## 6-trans-LTB4

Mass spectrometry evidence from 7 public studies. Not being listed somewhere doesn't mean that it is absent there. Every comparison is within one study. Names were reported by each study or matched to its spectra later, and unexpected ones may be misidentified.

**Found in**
blood plasma (Homo sapiens); 4 studies
corpus luteum (Bos taurus); 1 study
bronchoalveolar lavage fluid (Macaca mulatta); 1 study
blood plasma (Macaca mulatta); 1 study
left lung (Macaca mulatta); 1 study
right lung (Macaca mulatta); 1 study
trachea (Macaca mulatta); 1 study
adipose tissue (Mus musculus); 1 study